YES1 (Tyrosine-protein kinase Yes) in Homo sapiens (entries 1 to 241 of 723)

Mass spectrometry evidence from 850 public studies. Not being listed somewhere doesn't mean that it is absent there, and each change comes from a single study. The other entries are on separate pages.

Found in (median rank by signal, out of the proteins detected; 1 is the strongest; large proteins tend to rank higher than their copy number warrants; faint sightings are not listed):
  DKFZ-BT40 cells | no. 110 of 5600 (1 study)
  Ewing sarcoma cells | no. 350 of 7300 (1 study)
  BT40 cells | no. 290 of 4600 (1 study)
  DKFZ-BT66 cells | no. 380 of 5700 (1 study)
  HCT-15 cells | no. 450 of 5400 (1 study)
  CHP-212 cells | no. 300 of 1900 (1 study)
  differentiated neural progenitor cells | no. 560 of 5900 (1 study)
  kidney tubules | no. 530 of 5000 (1 study)
  colorectal cancer organoids | no. 660 of 6400 (1 study)
  endothelial cells | no. 550 of 4300 (1 study)
  143B cells | no. 610 of 4500 (1 study)
  ReN-derived astrocytes | no. 450 of 2300 (1 study)
  astrocytes | no. 600 of 4000 (3 studies, 440 to 3400)
  CD4+ T cells | no. 880 of 7700 (2 studies, 780 to 970)
  proximal tubular epithelial cells | no. 830 of 6400 (1 study)
  CHLA-266 cells | no. 550 of 2700 (1 study)
  D283 Med cells | no. 1000 of 9600 (1 study)
  N/TERT-1 keratinocytes | no. 880 of 6900 (1 study)
  metastatic tumor | no. 520 of 2100 (1 study)
  EGI-1 cells | no. 930 of 5800 (1 study)
  brain microvascular endothelial cells | no. 880 of 4900 (5 studies, 590 to 1200)
  HT-29 cells | no. 1100 of 7500 (5 studies, 240 to 4500)
  midbrain organoids | no. 1000 of 6300 (1 study)
  brain organoids (Homo sapiens with Oropouche virus) | no. 1000 of 5200 (1 study)
  GP2d cells | no. 1100 of 6200 (1 study)
  induced hepatocytes | no. 1200 of 5900 (1 study)
  LX-2 cells | no. 1300 of 7300 (2 studies, 640 to 2000)
  EA.hy926 cells | no. 1400 of 7900 (2 studies, 730 to 2000)
  AGS cells | no. 1100 of 5300 (3 studies, 960 to 2000)
  liver sinusoidal endothelial cells | no. 1300 of 6800 (1 study)
  MDA-MB-468 cells | no. 1200 of 6200 (4 studies, 870 to 1500)
  platelets | no. 910 of 3300 (6 studies, 110 to 1900)
  sputum | no. 360 of 530 (1 study)
  pancreatic cancer cells | no. 1200 of 5900 (2 studies, 380 to 2100)
  dental pulp stem cells | no. 1100 of 4400 (1 study)
  HCCLM3 cells | no. 1200 of 5800 (1 study)
  mammary epithelial and breast cancer cell lines | no. 1100 of 4300 (1 study)
  brain endothelial cells | no. 1500 of 8500 (1 study)
  pheochromocytoma cells | no. 1000 of 3600 (1 study)
  ovarian carcinoma | no. 1100 of 4400 (1 study)
  SU.86.86 cells | no. 1500 of 7900 (1 study)
  EBC-1 cells | no. 1400 of 7100 (1 study)
  pancreatic stroma | no. 1300 of 5300 (1 study)
  TIG-3 cells | no. 1400 of 6700 (1 study)
  OVCAR-3 cells | no. 1700 of 8700 (2 studies, 1300 to 2000)
  white matter | no. 1000 of 3100 (4 studies, 500 to 2600)
  aortic endothelial cells | no. 1400 of 6100 (2 studies, 1300 to 1600)
  HFF-1 cells | no. 1400 of 6000 (2 studies, 1100 to 1700)
  mammary xenograft tumor (Homo sapiens with Mus musculus) | no. 1600 of 8300 (1 study)
  NIH:OVCAR-3 cells | no. 1300 of 4900 (1 study)
  COR-L24 cells | no. 1700 of 8500 (1 study)
  ARPE-19 cells | no. 1500 of 6600 (2 studies, 1400 to 1600)
  BT-474 cells | no. 1400 of 6100 (3 studies, 1100 to 1700)
  temporal lobe | no. 1100 of 3800 (1 study)
  A431 cells | no. 1600 of 7900 (3 studies, 630 to 2400)
  brainstem | no. 1200 of 4000 (1 study)
  trophectoderm-like cells | no. 1700 of 8600 (1 study)
  umbilical vein endothelial cells | no. 1400 of 5400 (5 studies, 670 to 2000)
  HK-2 cells | no. 1300 of 4600 (2 studies, 1200 to 1400)
  exocrine pancreas parenchyma | no. 1400 of 5900 (1 study)
  kidney endothelial cells | no. 1800 of 8500 (1 study)
  bile | no. 860 of 2000 (2 studies, 740 to 980)
  lung endothelial cells | no. 1800 of 8500 (1 study)
  cardiac endothelial cells | no. 1800 of 8400 (1 study)
  parietal cortex | no. 1200 of 3700 (1 study)
  kidney tubular epithelial cells | no. 1800 of 9200 (1 study)
  iPSC-derived astrocytes (Homo sapiens with JC polyomavirus) | no. 1700 of 7600 (1 study)
  substantia nigra | no. 1400 of 5000 (2 studies, 770 to 2000)
  KYSE-270 cells | no. 1800 of 8300 (1 study)
  lung adenocarcinoma cells | no. 1600 of 7100 (2 studies, 1200 to 2100)
  RCC4 cells | no. 1600 of 6300 (1 study)
  prostate cancer cells | no. 1800 of 8400 (2 studies, 350 to 3200)
  colon goblet cells | no. 1600 of 6800 (1 study)
  giant cell tumor of bone cells | no. 1600 of 7000 (1 study)
  olfactory bulb | no. 1100 of 3000 (2 studies, 970 to 1200)
  HUVEC | no. 1600 of 6300 (6 studies, 580 to 1800)
  Ewing sarcoma xenograft tumors (Homo sapiens with Mus musculus) | no. 1500 of 5600 (1 study)
  PC-3 cells | no. 1600 of 6600 (8 studies, middle half 1500 to 2300)
  hESC-derived organoids | no. 1700 of 7200 (1 study)
  medulloblastoma tumor | no. 1900 of 8300 (1 study)
  internal thoracic artery endothelial cells | no. 1100 of 3000 (1 study)
  LM2 cells | no. 1800 of 7400 (1 study)
  U-87 MG cells | no. 1800 of 7400 (3 studies, 1500 to 4400)
  blood outgrowth endothelial cells | no. 1900 of 8300 (1 study)
  Flp-In T-REx 293 cells | no. 1900 of 8300 (1 study)
  ERα-CALUX cells | no. 1500 of 4700 (1 study)
  subcutaneous adipose tissue | no. 1500 of 4800 (2 studies, 610 to 2300)
  SW1463 cells | no. 2000 of 8600 (1 study)
  PNT1A cells | no. 1600 of 5300 (1 study)
  cerebellum | no. 1300 of 3500 (4 studies, 1100 to 1800)
  A673 cells | no. 1600 of 5900 (2 studies, 980 to 2300)
  U251 cells | no. 1600 of 5400 (3 studies, 1400 to 1900)
  occipital cortex | no. 1300 of 3800 (1 study)
  HepG2 cells | no. 1800 of 6700 (17 studies, middle half 1600 to 2800)
  Huh1 cells | no. 1700 of 5900 (2 studies, 1600 to 1700)
  PSN1 cells | no. 2100 of 8900 (1 study)
  blood platelets | no. 1100 of 2600 (4 studies, 830 to 1100)
  Panc 10.05 cells | no. 1600 of 5500 (1 study)
  Merkel cell carcinoma xenograft tumor (Homo sapiens with Mus musculus) | no. 2300 of 11000 (1 study)
  leukemic stem/progenitor cells | no. 2000 of 7800 (1 study)
  pancreatic β-like cell spheroids | no. 1100 of 2400 (1 study)
  kidney cortex | no. 1800 of 6200 (1 study)
  colon organoids | no. 1900 of 7500 (1 study)
  BT-549 cells | no. 1900 of 7200 (2 studies, 1900 to 2000)
  liver endothelial cells | no. 2100 of 8400 (1 study)
  coronary artery endothelial cells | no. 1400 of 3900 (2 studies, 830 to 2000)
  HLE-B3 cells | no. 1500 of 4600 (1 study)
  hippocampus | no. 1500 of 4200 (3 studies, 1300 to 3100)
  MCF10A cells | no. 1800 of 6300 (7 studies, 900 to 2100)
  Ishikawa cells | no. 1700 of 5400 (2 studies, 1100 to 2300)
  pancreatic islets | no. 1800 of 5800 (2 studies, 670 to 2900)
  RD cells | no. 2000 of 7700 (2 studies, 1400 to 2700)
  fibroblasts | no. 2000 of 7000 (4 studies, 1100 to 3400)
  SK-OV-3 cells | no. 1600 of 4800 (3 studies, 1400 to 1900)
  osteosarcoma cells | no. 2000 of 7100 (1 study)
  VL-17A cells | no. 1800 of 6100 (1 study)
  temporal cortex | no. 1600 of 4800 (2 studies, 1400 to 1900)
  T24 cells | no. 2100 of 7700 (2 studies, 1100 to 3100)
  BE(2)-C cells | no. 2000 of 7400 (1 study)
  coronary artery smooth muscle cells | no. 1500 of 4000 (1 study)
  SGBS preadipocytes | no. 1200 of 2600 (1 study)
  anus | no. 1200 of 2600 (1 study)
  synovial fibroblasts | no. 1900 of 6000 (1 study)
  colorectal adenoma | no. 1700 of 5200 (2 studies, 1600 to 1800)
  A2780 cells | no. 2100 of 7300 (3 studies, 1500 to 2300)
  epidermal keratinocytes | no. 1400 of 3400 (2 studies, 800 to 2000)
  SK-BR-3 cells | no. 1800 of 5700 (2 studies, 1400 to 2200)
  HK-2 cells (Homo sapiens with Severe acute respiratory syndrome coronavirus 2) | no. 1600 of 4300 (1 study)
  prefrontal cortex | no. 2300 of 8500 (1 study)
  pluripotent stem cells | no. 1800 of 5600 (1 study)
  cultured adipocytes | no. 1900 of 6000 (1 study)
  appendix | no. 1100 of 2000 (1 study)
  Panc-1 cells | no. 2000 of 6600 (5 studies, 1400 to 3400)
  CaOV3 cells | no. 1800 of 5000 (1 study)
  intestinal organoid monolayers (Homo sapiens with microbial community) | no. 2000 of 6300 (1 study)
  BT-20 cells | no. 2300 of 8100 (1 study)
  endothelial colony forming cells | no. 2300 of 8300 (1 study)
  embryonic stem cells | no. 2100 of 7200 (5 studies, 1200 to 3100)
  HMEC-1 cells | no. 1500 of 3300 (1 study)
  NCI-H660 cells | no. 2500 of 9500 (1 study)
  lung microvascular endothelial cells | no. 1700 of 4600 (1 study)
  luminal progenitor cells | no. 1900 of 5800 (1 study)
  placenta | no. 1300 of 2500 (1 study)
  HEK293 cells | no. 2000 of 6400 (39 studies, middle half 1600 to 2700)
  TT cells | no. 2300 of 8100 (1 study)
  BPH1 cells | no. 1000 of 1600 (1 study)
  NCI-H2030 cells | no. 1900 of 5600 (2 studies, 900 to 2900)
  HaCaT cells | no. 2300 of 8400 (3 studies, 1600 to 2500)
  H1299 cells | no. 2200 of 7500 (2 studies, 1600 to 2800)
  mobilized peripheral blood CD34+ cells | no. 2300 of 8300 (1 study)
  GAMG cells | no. 2100 of 7000 (2 studies, 2000 to 2200)
  bile duct | no. 1700 of 4600 (1 study)
  lung tumor | no. 2000 of 5900 (2 studies, 910 to 3000)
  bronchoalveolar lavage fluid | no. 1700 of 4600 (1 study)
  hepatic stellate cells | no. 2100 of 6400 (1 study)
  exocrine pancreas | no. 2100 of 6700 (1 study)
  low-grade serous ovarian carcinoma cell lines | no. 1900 of 5500 (1 study)
  epidermis | no. 1300 of 2600 (1 study)
  RPE1 cells | no. 1700 of 4600 (3 studies, 1400 to 2200)
  LN-18 cells | no. 1200 of 2300 (1 study)
  dermal microvascular endothelial cells | no. 2100 of 6700 (2 studies, 920 to 3300)
  pancreas | no. 1900 of 5400 (2 studies, 1800 to 2000)
  placental villi | no. 1500 of 3200 (1 study)
  endometrium | no. 1600 of 4000 (1 study)
  AC16 cells (Homo sapiens with Severe acute respiratory syndrome coronavirus 2) | no. 1700 of 4400 (1 study)
  U2OS cells | no. 1900 of 5400 (17 studies, middle half 1300 to 2600)
  induced pluripotent stem cells | no. 2300 of 7500 (16 studies, middle half 1600 to 2900)
  MIA PaCa-2 cells | no. 2100 of 6100 (9 studies, middle half 1200 to 2200)
  iPSC-derived cortical neurons | no. 2000 of 5500 (2 studies, 1100 to 2900)
  Hs 578T cells | no. 2000 of 5600 (2 studies, 1200 to 2800)
  A375R cells | no. 2000 of 5600 (1 study)
  HFE145 cells | no. 1300 of 2400 (1 study)
  HBLAK cells | no. 1300 of 2400 (1 study)
  skeletal muscle | no. 1900 of 4900 (2 studies, 1500 to 2200)
  iPSC-derived endothelial cells | no. 2200 of 6700 (1 study)
  Huh7 cells | no. 2300 of 7300 (10 studies, middle half 1600 to 3100)
  medulla oblongata | no. 1500 of 2900 (1 study)
  AsPC-1 cells | no. 2200 of 6700 (1 study)
  LM3 cells | no. 2000 of 5300 (1 study)
  Huh7 cells (Homo sapiens with SARS coronavirus) | no. 2200 of 6500 (1 study)
  RKO cells | no. 2000 of 5200 (9 studies, middle half 1700 to 2700)
  intestinal epithelial cell monolayers | no. 2000 of 5500 (1 study)
  bone marrow mesenchymal stem cells | no. 2300 of 7100 (1 study)
  testis | no. 1200 of 2000 (1 study)
  HCT116 cells | no. 2100 of 5800 (23 studies, middle half 1900 to 2600)
  lung | no. 1900 of 4700 (7 studies, 1300 to 4100)
  ES-2 cells | no. 1900 of 4800 (1 study)
  GSC456 glioblastoma stem cells | no. 2300 of 7000 (1 study)
  placental villi (Homo sapiens with Zika virus) | no. 1600 of 3200 (1 study)
  MCF-7 cells | no. 2200 of 6100 (22 studies, middle half 1900 to 2400)
  PEO1 cells | no. 2200 of 6300 (1 study)
  HAP1 cells | no. 2400 of 7100 (8 studies, middle half 2000 to 2800)
  bone marrow mesenchymal stromal cells | no. 2000 of 4800 (2 studies, 1700 to 2200)
  valve interstitial cells | no. 2500 of 7600 (1 study)
  tonsil | no. 1300 of 2200 (1 study)
  OECM-1 cells | no. 2300 of 6700 (1 study)
  organotypic epidermis | no. 2300 of 6700 (1 study)
  iPSC-derived astrocytes | no. 2300 of 6800 (4 studies, 1500 to 2900)
  MD55A3 cells | no. 2500 of 7700 (1 study)
  lentoid bodies | no. 2700 of 8700 (1 study)
  adipocytes | no. 1700 of 3700 (2 studies, 1500 to 2000)
  MKN45 cells | no. 1400 of 2400 (1 study)
  renal proximal tubular epithelial cells | no. 2500 of 7500 (1 study)
  LNCaP cells | no. 2300 of 6300 (5 studies, 1600 to 3500)
  renal proximal tubular epithelial cells (Homo sapiens with BK polyomavirus) | no. 2500 of 7500 (1 study)
  medulloblastoma | no. 2500 of 7700 (2 studies, 1800 to 3200)
  ChiPS4 cells | no. 1800 of 3900 (1 study)
  dermal lymphatic endothelial cells | no. 2000 of 4600 (1 study)
  A375 cells | no. 2400 of 7000 (6 studies, 510 to 4100)
  iPSC-derived neural cells | no. 2600 of 8300 (1 study)
  AC16 cells | no. 2300 of 6500 (2 studies, 2200 to 2400)
  urothelial cells | no. 2500 of 7500 (1 study)
  dermal fibroblasts | no. 2200 of 5700 (8 studies, middle half 2100 to 2300)
  skull bone marrow | no. 1900 of 4300 (1 study)
  prostate cancer organoids | no. 2500 of 7100 (1 study)
  neural progenitor cells | no. 2600 of 7500 (2 studies, 1600 to 3500)
  induced neurons | no. 2600 of 7600 (3 studies, 2300 to 3600)
  22Rv1 cells | no. 2100 of 5100 (8 studies, middle half 1400 to 2700)
  BJ-5ta cells | no. 2400 of 6400 (1 study)
  Caco-2 cells | no. 2300 of 5900 (2 studies, 2200 to 2400)
  DLD-1 cells | no. 1900 of 4200 (8 studies, middle half 1500 to 2300)
  MDA-MB-231 cells | no. 2300 of 5700 (21 studies, middle half 1700 to 3000)
  LS180 cells | no. 3100 of 11000 (1 study)
  SW480 cells | no. 2500 of 6900 (7 studies, 1500 to 5200)
  A549-ACE2 cells | no. 2300 of 5700 (1 study)
  LNCaP-abl cells | no. 1300 of 1900 (1 study)
  Huh7 cells (Homo sapiens with Severe acute respiratory syndrome coronavirus 2) | no. 2600 of 7600 (1 study)
  LGG275 astrocytoma cells | no. 2200 of 5300 (1 study)
  KG-1a cells | no. 2300 of 6000 (1 study)
  urothelial cells (Homo sapiens with BK polyomavirus) | no. 2600 of 7500 (1 study)
  choroid plexus organoids | no. 2400 of 6300 (1 study)
  skeletal muscle myotubes | no. 1700 of 3300 (1 study)
  urine | no. 1400 of 2200 (3 studies, 1100 to 1400)
  brown adipocytes | no. 1700 of 3100 (1 study)
  kidney | no. 2000 of 4200 (4 studies, 1700 to 2600)
  breast cell lines | no. 1500 of 2300 (1 study)
  skin | no. 1900 of 3700 (5 studies, 1800 to 3200)
  Caco-2 cells (Homo sapiens with Severe acute respiratory syndrome coronavirus 2) | no. 2200 of 5100 (4 studies, 1600 to 2500)
  skin fibroblasts | no. 2300 of 5700 (3 studies, 1300 to 2500)
  gastric cancer cell lines | no. 2700 of 7500 (1 study)
  kidney tubulointerstitium | no. 2500 of 6800 (1 study)